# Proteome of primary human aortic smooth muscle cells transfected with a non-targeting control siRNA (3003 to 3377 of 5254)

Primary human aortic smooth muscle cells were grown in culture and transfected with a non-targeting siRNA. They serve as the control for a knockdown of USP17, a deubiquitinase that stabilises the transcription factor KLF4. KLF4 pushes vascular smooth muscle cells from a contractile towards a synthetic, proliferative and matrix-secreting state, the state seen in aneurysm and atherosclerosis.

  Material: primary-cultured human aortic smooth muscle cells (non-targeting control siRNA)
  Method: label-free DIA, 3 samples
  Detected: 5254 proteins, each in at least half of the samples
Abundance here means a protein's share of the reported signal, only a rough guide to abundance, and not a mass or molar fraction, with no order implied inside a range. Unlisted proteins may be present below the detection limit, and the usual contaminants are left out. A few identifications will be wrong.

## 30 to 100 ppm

| symbol | protein name |
| --- | --- |
| ACTR1B | Beta-centractin |
| AFG2A | ATPase family gene 2 protein homolog A |
| AKAP9 | A-kinase anchor protein 9 |
| AMFR | E3 ubiquitin-protein ligase AMFR |
| ARHGEF10 | Rho guanine nucleotide exchange factor 10 |
| C12orf57 | Protein C10 |
| CDC42EP4 | Cdc42 effector protein 4 |
| CDKN2B | Cyclin-dependent kinase 4 inhibitor B |
| CSNK1A1 | Casein kinase I isoform alpha |
| CSRP2 | Cysteine and glycine-rich protein 2 |
| DDRGK1 | DDRGK domain-containing protein 1 |
| EEF1E1 | Eukaryotic translation elongation factor 1 epsilon-1 |
| EIF2B2 | Translation initiation factor eIF2B subunit beta |
| FAM120C | Constitutive coactivator of PPAR-gamma-like protein 2 |
| FYCO1 | FYVE and coiled-coil domain-containing protein 1 |
| GRN | Progranulin |
| INIP | SOSS complex subunit C |
| LMCD1 | LIM and cysteine-rich domains protein 1 |
| MIA2 | Melanoma inhibitory activity protein 2 |
| MRPL41 | Large ribosomal subunit protein mL41 |
| PMVK | Phosphomevalonate kinase |
| PROCR | Endothelial protein C receptor |
| PTGFRN | Prostaglandin F2 receptor negative regulator |
| PUS7 | Pseudouridylate synthase 7 homolog |
| RALA | Ras-related protein Ral-A |
| RRP12 | RRP12-like protein |
| SLC25A1 | Tricarboxylate transport protein, mitochondrial |
| SNX18 | Sorting nexin-18 |
| SQSTM1 | Sequestosome-1 |
| SRA1 | Steroid receptor RNA activator 1 |
| TEX10 | Testis-expressed protein 10 |
| UBE4B | Ubiquitin conjugation factor E4 B |
| USP11 | Ubiquitin carboxyl-terminal hydrolase 11 |
| ZFYVE9 | Zinc finger FYVE domain-containing protein 9 |

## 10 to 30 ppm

| gene | name |
| --- | --- |
| AAMP | Angio-associated migratory cell protein |
| AASS | Alpha-aminoadipic semialdehyde synthase, mitochondrial |
| ABCC10 | ATP-binding cassette sub-family C member 10 |
| ABHD10 | Palmitoyl-protein thioesterase ABHD10, mitochondrial |
| ACOX1 | Peroxisomal acyl-coenzyme A oxidase 1 |
| ACSL4 | Long-chain-fatty-acid--CoA ligase 4 |
| ADGRE5 | Adhesion G protein-coupled receptor E5 |
| ADIRF | Adipogenesis regulatory factor |
| ADPGK | ADP-dependent glucokinase |
| AK6 | Adenylate kinase isoenzyme 6 |
| AKAP10 | A-kinase anchor protein 10, mitochondrial |
| AKAP13 | A-kinase anchor protein 13 |
| ANKRD17 | Ankyrin repeat domain-containing protein 17 |
| AP2S1 | AP-2 complex subunit sigma |
| APBB1 | Amyloid beta precursor protein binding family B member 1 |
| APP | Amyloid-beta precursor protein |
| ARHGEF7 | Rho guanine nucleotide exchange factor 7 |
| ARL6IP4 | ADP-ribosylation factor-like protein 6-interacting protein 4 |
| ASB6 | Ankyrin repeat and SOCS box protein 6 |
| ASH2L | Set1/Ash2 histone methyltransferase complex subunit ASH2 |
| ATG7 | Ubiquitin-like modifier-activating enzyme ATG7 |
| ATP2B1 | Plasma membrane calcium-transporting ATPase 1 |
| ATP2B3 | Plasma membrane calcium-transporting ATPase 3 |
| ATP2C1 | Calcium-transporting ATPase type 2C member 1 |
| ATR | Serine/threonine-protein kinase ATR |
| BACC1 | BPTF-associated chromatin complex component 1 |
| BCL2L13 | Bcl-2-like protein 13 |
| BCL9L | B-cell CLL/lymphoma 9-like protein |
| BDH2 | Dehydrogenase/reductase SDR family member 6 |
| BMS1 | Ribosome biogenesis protein BMS1 homolog |
| BPTF | Nucleosome-remodeling factor subunit BPTF |
| BTF3L4 | Transcription factor BTF3 homolog 4 |
| BTN2A1 | Butyrophilin subfamily 2 member A1 |
| BYSL | Bystin |
| C14orf119 | Uncharacterized protein C14orf119 |
| C1orf52 | UPF0690 protein C1orf52 |
| CAPN5 | Calpain-5 |
| CBL | E3 ubiquitin-protein ligase CBL |
| CBR3 | Carbonyl reductase [NADPH] 3 |
| CCDC137 | Coiled-coil domain-containing protein 137 |
| CD81 | CD81 antigen |
| CDH2 | Cadherin-2 |
| CDH6 | Cadherin-6 |
| CDK4 | Cyclin-dependent kinase 4 |
| CELF1 | CUGBP Elav-like family member 1 |
| CEP290 | Centrosomal protein of 290 kDa |
| CHCHD1 | Small ribosomal subunit protein mS37 |
| CHCHD2 | Coiled-coil-helix-coiled-coil-helix domain-containing protein 2 |
| CHID1 | Chitinase domain-containing protein 1 |
| CHMP6 | Charged multivesicular body protein 6 |
| CHPF | Chondroitin sulfate synthase 2 |
| CLCC1 | Chloride channel CLIC-like protein 1 |
| CLUH | Clustered mitochondria protein homolog |
| CMC2 | COX assembly mitochondrial protein 2 homolog |
| CMSS1 | Protein CMSS1 |
| CNOT11 | CCR4-NOT transcription complex subunit 11 |
| CNTNAP1 | Contactin-associated protein 1 |
| COBLL1 | Cordon-bleu protein-like 1 |
| COG5 | Conserved oligomeric Golgi complex subunit 5 |
| COMMD8 | COMM domain-containing protein 8 |
| COMMD9 | COMM domain-containing protein 9 |
| CPPED1 | Serine/threonine-protein phosphatase CPPED1 |
| CPQ | Carboxypeptidase Q |
| CPSF3 | Cleavage and polyadenylation specificity factor subunit 3 |
| CPT2 | Carnitine O-palmitoyltransferase 2, mitochondrial |
| CRAT | Carnitine O-acetyltransferase |
| CRELD2 | Protein disulfide isomerase CRELD2 |
| CRYL1 | Lambda-crystallin homolog |
| CSTF2 | Cleavage stimulation factor subunit 2 |
| CSTF3 | Cleavage stimulation factor subunit 3 |
| CTDP1 | RNA polymerase II subunit A C-terminal domain phosphatase |
| CTH | Cystathionine gamma-lyase |
| DECR2 | Peroxisomal 2,4-dienoyl-CoA reductase [(3E)-enoyl-CoA-producing] |
| DERL1 | Derlin-1 |
| DHRS1 | Dehydrogenase/reductase SDR family member 1 |
| DHRS7 | Dehydrogenase/reductase SDR family member 7 |
| DHRS7B | Dehydrogenase/reductase SDR family member 7B |
| DIAPH2 | Protein diaphanous homolog 2 |
| DIAPH3 | Protein diaphanous homolog 3 |
| DNAJC15 | DnaJ homolog subfamily C member 15 |
| DNASE2 | Deoxyribonuclease-2-alpha |
| DNM3 | Dynamin-3 |
| DPCD | Protein DPCD |
| DPF2 | Zinc finger protein ubi-d4 |
| DYNLL1 | Dynein light chain 1, cytoplasmic |
| DYNLT1 | Dynein light chain Tctex-type 1 |
| ECH1 | Delta(3,5)-Delta(2,4)-dienoyl-CoA isomerase, mitochondrial |
| EDC3 | Enhancer of mRNA-decapping protein 3 |
| EIF4ENIF1 | Eukaryotic translation initiation factor 4E transporter |
| ELP5 | Elongator complex protein 5 |
| EPHX1 | Epoxide hydrolase 1 |
| ERAP1 | Endoplasmic reticulum aminopeptidase 1 |
| ERLIN1 | Erlin-1 |
| ESF1 | ESF1 homolog |
| ETFDH | Electron transfer flavoprotein-ubiquinone oxidoreductase, mitochondrial |
| EXOC1 | Exocyst complex component 1 |
| EXOC5 | Exocyst complex component 5 |
| FAF2 | FAS-associated factor 2 |
| FAM83D | Protein FAM83D |
| FAM83G | Protein FAM83G |
| FAS | Tumor necrosis factor receptor superfamily member 6 |
| FAT1 | Protocadherin Fat 1 |
| FHIP2A | FHF complex subunit HOOK interacting protein 2A |
| FN3KRP | Ketosamine-3-kinase |
| FXR2 | RNA-binding protein FXR2 |
| FYN | Tyrosine-protein kinase Fyn |
| GALNT10 | Polypeptide N-acetylgalactosaminyltransferase 10 |
| GAMT | Guanidinoacetate N-methyltransferase |
| GCDH | Glutaryl-CoA dehydrogenase, mitochondrial |
| GFM2 | Ribosome-releasing factor 2, mitochondrial |
| GIT1 | ARF GTPase-activating protein GIT1 |
| GIT2 | ARF GTPase-activating protein GIT2 |
| GM2A | Ganglioside GM2 activator |
| GNL3L | Guanine nucleotide-binding protein-like 3-like protein |
| GNPDA2 | Glucosamine-6-phosphate deaminase 2 |
| GNPTG | N-acetylglucosamine-1-phosphotransferase subunit gamma |
| GOLGA1 | Golgin subfamily A member 1 |
| GRSF1 | G-rich sequence factor 1 |
| GSTCD | Glutathione S-transferase C-terminal domain-containing protein |
| GSTM3 | Glutathione S-transferase Mu 3 |
| GSTT1 | Glutathione S-transferase theta-1 |
| GTF2B | Transcription initiation factor IIB |
| H6PD | GDH/6PGL endoplasmic bifunctional protein |
| HACL1 | 2-hydroxyacyl-CoA lyase 1 |
| HBS1L | HBS1-like protein |
| HDDC2 | 5'-deoxynucleotidase HDDC2 |
| HEATR3 | HEAT repeat-containing protein 3 |
| HMGN2 | Non-histone chromosomal protein HMG-17 |
| HSPA14 | Heat shock 70 kDa protein 14 |
| IFI16 | Gamma-interferon-inducible protein 16 |
| INO80E | INO80 complex subunit E |
| INPP5K | Inositol polyphosphate 5-phosphatase K |
| ISCA2 | Iron-sulfur cluster assembly 2 homolog, mitochondrial |
| ISG20L2 | Interferon-stimulated 20 kDa exonuclease-like 2 |
| ITGA1 | Integrin alpha-1 |
| JUP | Junction plakoglobin |
| KIAA1143 | Uncharacterized protein KIAA1143 |
| KIF13B | Kinesin-like protein KIF13B |
| KIF1C | Kinesin-like protein KIF1C |
| KLC2 | Kinesin light chain 2 |
| LARS2 | Leucine--tRNA ligase, mitochondrial |
| LIMD1 | LIM domain-containing protein 1 |
| LMAN2L | VIP36-like protein |
| LNPEP | Leucyl-cystinyl aminopeptidase |
| LPCAT2 | Lysophosphatidylcholine acyltransferase 2 |
| LRBA | Lipopolysaccharide-responsive and beige-like anchor protein |
| LRRC8D | Volume-regulated anion channel subunit LRRC8D |
| LTV1 | Protein LTV1 homolog |
| LZIC | Protein LZIC |
| MAN1A2 | Mannosyl-oligosaccharide 1,2-alpha-mannosidase IB |
| MANBA | Beta-mannosidase |
| MARK2 | Serine/threonine-protein kinase MARK2 |
| MBD2 | Methyl-CpG-binding domain protein 2 |
| MBNL3 | Muscleblind-like protein 3 |
| MECR | Enoyl-[acyl-carrier-protein] reductase, mitochondrial |
| METTL16 | RNA N(6)-adenosine-methyltransferase METTL16 |
| METTL3 | N(6)-adenosine-methyltransferase catalytic subunit METTL3 |
| MINK1 | Misshapen-like kinase 1 |
| MPI | Mannose-6-phosphate isomerase |
| MRPL38 | Large ribosomal subunit protein mL38 |
| MRPL9 | Large ribosomal subunit protein bL9m |
| MRPS35 | Small ribosomal subunit protein mS35 |
| MRTFA | Myocardin-related transcription factor A |
| MYD88 | Myeloid differentiation primary response protein MyD88 |
| MYO9B | Unconventional myosin-IXb |
| NBAS | NBAS subunit of NRZ tethering complex |
| NCAPH | Condensin complex subunit 2 |
| NCK2 | Cytoplasmic protein NCK2 |
| NCKAP5L | Nck-associated protein 5-like |
| NCOR2 | Nuclear receptor corepressor 2 |
| NDE1 | Nuclear distribution protein nudE homolog 1 |
| NDUFA4 | Cytochrome c oxidase subunit NDUFA4 |
| NEK6 | Serine/threonine-protein kinase Nek6 |
| NFKB1 | Nuclear factor NF-kappa-B p105 subunit |
| NFS1 | Cysteine desulfurase |
| NIF3L1 | NIF3-like protein 1 |
| NIT1 | Deaminated glutathione amidase |
| NMI | N-myc-interactor |
| NOB1 | RNA-binding protein NOB1 |
| NOP53 | Ribosome biogenesis protein NOP53 |
| NUDCD2 | NudC domain-containing protein 2 |
| NUDCD3 | NudC domain-containing protein 3 |
| NUDT1 | Oxidized purine nucleoside triphosphate hydrolase |
| NUP160 | Nuclear pore complex protein Nup160 |
| NUP188 | Nucleoporin NUP188 |
| OCRL | Inositol polyphosphate 5-phosphatase OCRL |
| OPA1 | Dynamin-like GTPase OPA1, mitochondrial |
| OPTN | Optineurin |
| OS9 | Protein OS-9 |
| OSBPL10 | Oxysterol-binding protein-related protein 10 |
| OTUD4 | OTU domain-containing protein 4 |
| PABPN1 | Polyadenylate-binding protein 2 |
| PAK1 | Serine/threonine-protein kinase PAK 1 |
| PAK1IP1 | p21-activated protein kinase-interacting protein 1 |
| PAXX | Protein PAXX |
| PCF11 | Pre-mRNA cleavage complex 2 protein Pcf11 |
| PCID2 | PCI domain-containing protein 2 |
| PCMTD1 | Protein-L-isoaspartate O-methyltransferase domain-containing protein 1 |
| PELO | Protein pelota homolog |
| PELP1 | Proline-, glutamic acid- and leucine-rich protein 1 |
| PFKM | ATP-dependent 6-phosphofructokinase, muscle type |
| PICALM | Phosphatidylinositol-binding clathrin assembly protein |
| PIGK | GPI-anchor transamidase |
| PIGS | GPI-anchor transamidase component PIGS |
| PIKFYVE | 1-phosphatidylinositol 3-phosphate 5-kinase |
| PKP2 | Plakophilin-2 |
| PLCD1 | 1-phosphatidylinositol 4,5-bisphosphate phosphodiesterase delta-1 |
| PLEKHA1 | Pleckstrin homology domain-containing family A member 1 |
| PLRG1 | Pleiotropic regulator 1 |
| PMM1 | Phosphomannomutase 1 |
| POGLUT1 | Protein O-glucosyltransferase 1 |
| POLR1G | DNA-directed RNA polymerase I subunit RPA34 |
| PON2 | Serum paraoxonase/arylesterase 2 |
| PPIE | Peptidyl-prolyl cis-trans isomerase E |
| PPIG | Peptidyl-prolyl cis-trans isomerase G |
| PPIL3 | Peptidyl-prolyl cis-trans isomerase-like 3 |
| PPIP5K2 | Inositol hexakisphosphate and diphosphoinositol-pentakisphosphate kinase 2 |
| PPP1R8 | Nuclear inhibitor of protein phosphatase 1 |
| PPP6R3 | Serine/threonine-protein phosphatase 6 regulatory subunit 3 |
| PRCC | Proline-rich protein PRCC |
| PREB | Guanine nucleotide-exchange factor SEC12 |
| PRKCI | Protein kinase C iota type |
| PRP4K | Serine/threonine-protein kinase PRP4 homolog |
| PTPN9 | Tyrosine-protein phosphatase non-receptor type 9 |
| PTS | 6-pyruvoyl tetrahydrobiopterin synthase |
| RAB11FIP1 | Rab11 family-interacting protein 1 |
| RAB12 | Ras-related protein Rab-12 |
| RAB23 | Ras-related protein Rab-23 |
| RAB35 | Ras-related protein Rab-35 |
| RAB6D | Ras-related protein Rab-6D |
| RABEPK | Rab9 effector protein with kelch motifs |
| RAC3 | Ras-related C3 botulinum toxin substrate 3 |
| RANBP6 | Ran-binding protein 6 |
| RAVER1 | Ribonucleoprotein PTB-binding 1 |
| RBBP5 | Retinoblastoma-binding protein 5 |
| RBM22 | Pre-mRNA-splicing factor RBM22 |
| RBM26 | RNA-binding protein 26 |
| RBM6 | RNA-binding protein 6 |
| RBM7 | RNA-binding protein 7 |
| RFC5 | Replication factor C subunit 5 |
| RHOB | Rho-related GTP-binding protein RhoB |
| RHOT2 | Mitochondrial Rho GTPase 2 |
| RIF1 | Telomere-associated protein RIF1 |
| RIOX1 | Ribosomal oxygenase 1 |
| RNF114 | E3 ubiquitin-protein ligase RNF114 |
| RNF213 | E3 ubiquitin-protein ligase RNF213 |
| RNF25 | E3 ubiquitin-protein ligase RNF25 |
| RNF31 | E3 ubiquitin-protein ligase RNF31 |
| RNMT | mRNA cap guanine-N(7) methyltransferase |
| RPP30 | Ribonuclease P protein subunit p30 |
| RPRD1B | Regulation of nuclear pre-mRNA domain-containing protein 1B |
| RPS6KA3 | Ribosomal protein S6 kinase alpha-3 |
| RRP9 | U3 small nucleolar RNA-interacting protein 2 |
| SAR1B | Small COPII coat GTPase SAR1B |
| SART1 | U4/U6.U5 tri-snRNP-associated protein 1 |
| SART3 | Spliceosome associated factor 3, U4/U6 recycling protein |
| SH3KBP1 | SH3 domain-containing kinase-binding protein 1 |
| SIRT2 | NAD-dependent protein deacetylase sirtuin-2 |
| SIRT5 | NAD-dependent protein deacylase sirtuin-5, mitochondrial |
| SLC12A9 | Solute carrier family 12 member 9 |
| SLC1A4 | Neutral amino acid transporter A |
| SLC25A4 | ADP/ATP translocase 1 |
| SLC25A46 | Mitochondrial outer membrane protein SLC25A46 |
| SLC30A1 | Proton-coupled zinc antiporter SLC30A1 |
| SLC44A1 | Choline transporter-like protein 1 |
| SLC4A2 | Anion exchange protein 2 |
| SMAP2 | Stromal membrane-associated protein 2 |
| SNF8 | Vacuolar-sorting protein SNF8 |
| SNX11 | Sorting nexin-11 |
| SNX4 | Sorting nexin-4 |
| SPCS1 | Signal peptidase complex subunit 1 |
| SRP19 | Signal recognition particle 19 kDa protein |
| SRSF5 | Serine/arginine-rich splicing factor 5 |
| STAU2 | Double-stranded RNA-binding protein Staufen homolog 2 |
| STIM1 | Stromal interaction molecule 1 |
| STK3 | Serine/threonine-protein kinase 3 |
| STK4 | Serine/threonine-protein kinase 4 |
| STX2 | Syntaxin-2 |
| STX4 | Syntaxin-4 |
| STX6 | Syntaxin-6 |
| STXBP3 | Syntaxin-binding protein 3 |
| SUGP2 | SURP and G-patch domain-containing protein 2 |
| SUN1 | SUN domain-containing protein 1 |
| SUN2 | SUN domain-containing protein 2 |
| SYDE1 | Rho GTPase-activating protein SYDE1 |
| SYMPK | Symplekin |
| TACC1 | Transforming acidic coiled-coil-containing protein 1 |
| TAF15 | TATA-binding protein-associated factor 2N |
| TAOK3 | Serine/threonine-protein kinase TAO3 |
| TBC1D10A | TBC1 domain family member 10A |
| TBC1D15 | TBC1 domain family member 15 |
| TCEA2 | Transcription elongation factor A protein 2 |
| TCF12 | Transcription factor 12 |
| TCF25 | Ribosome quality control complex subunit TCF25 |
| THOC1 | THO complex subunit 1 |
| THOC5 | THO complex subunit 5 |
| TIMM10 | Mitochondrial import inner membrane translocase subunit Tim10 |
| TMEM192 | Transmembrane protein 192 |
| TMEM237 | Transmembrane protein 237 |
| TMEM30A | Cell cycle control protein 50A |
| TMX1 | Thioredoxin-related transmembrane protein 1 |
| TOM1L1 | TOM1-like protein 1 |
| TOR1A | Torsin-1A |
| TOR4A | Torsin-4A |
| TP53BP2 | Apoptosis-stimulating of p53 protein 2 |
| TRADD | Tumor necrosis factor receptor type 1-associated DEATH domain protein |
| TRAPPC1 | Trafficking protein particle complex subunit 1 |
| TRIO | Triple functional domain protein |
| TRIQK | Triple QxxK/R motif-containing protein |
| TRPS1 | Zinc finger transcription factor Trps1 |
| TSC2 | Tuberin |
| TUBA1C | Tubulin alpha-1C chain |
| TUBGCP2 | Gamma-tubulin complex component 2 |
| UBR7 | Putative E3 ubiquitin-protein ligase UBR7 |
| UBXN6 | UBX domain-containing protein 6 |
| USP25 | Ubiquitin carboxyl-terminal hydrolase 25 |
| UTP18 | U3 small nucleolar RNA-associated protein 18 homolog |
| VPS13C | Intermembrane lipid transfer protein VPS13C |
| VPS51 | Vacuolar protein sorting-associated protein 51 homolog |
| VPS52 | Vacuolar protein sorting-associated protein 52 homolog |
| VRK1 | Serine/threonine-protein kinase VRK1 |
| WDR12 | Ribosome biogenesis protein WDR12 |
| WDR43 | WD repeat-containing protein 43 |
| WDR6 | tRNA (34-2'-O)-methyltransferase regulator WDR6 |
| WDTC1 | WD and tetratricopeptide repeats protein 1 |
| WIPF2 | WAS/WASL-interacting protein family member 2 |
| WWC2 | Protein WWC2 |
| XAB2 | Pre-mRNA-splicing factor SYF1 |
| XPO4 | Exportin-4 |
| XPO5 | Exportin-5 |
| YME1L1 | ATP-dependent zinc metalloprotease YME1L1 |
| YOD1 | Ubiquitin thioesterase OTU1 |
| YTHDC2 | 3'-5' RNA helicase YTHDC2 |
| ZC3H4 | Zinc finger CCCH domain-containing protein 4 |
| ZC3HC1 | Zinc finger C3HC-type protein 1 |
| ZCCHC8 | Zinc finger CCHC domain-containing protein 8 |
| ZDHHC5 | Palmitoyltransferase ZDHHC5 |
| ZMAT2 | Zinc finger matrin-type protein 2 |
| ZNF326 | DBIRD complex subunit ZNF326 |
| ZNF598 | E3 ubiquitin-protein ligase ZNF598 |
| ZNG1E | Zinc-regulated GTPase metalloprotein activator 1E |